# PF3D7_1366000 – Uncharacterized protein in Plasmodium falciparum

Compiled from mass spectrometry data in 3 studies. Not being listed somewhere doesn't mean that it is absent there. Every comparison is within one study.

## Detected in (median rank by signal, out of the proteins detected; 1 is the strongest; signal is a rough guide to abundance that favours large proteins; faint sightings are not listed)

  stage V gametocytes  rank 1400 of 2300 (1 study)
  asexual blood stage (Plasmodium falciparum with Homo sapiens)  rank 3500 of 5900 (1 study)

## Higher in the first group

  GD1 knockout vs wild type, day 5 — Plasmodium falciparum gametocytes in cultured human red blood cells — 1.5-fold (n=5)